== Macaca mulatta Cadherin-4 (CDH4) ==

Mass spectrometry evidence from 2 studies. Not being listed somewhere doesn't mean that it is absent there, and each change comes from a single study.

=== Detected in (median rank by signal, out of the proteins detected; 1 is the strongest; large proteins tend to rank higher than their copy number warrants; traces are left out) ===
cerebrospinal fluid [no. 260 of 750 (1 study)]
thyroid gland [no. 2100 of 5000 (1 study)]
pituitary gland [no. 4800 of 7200 (1 study)]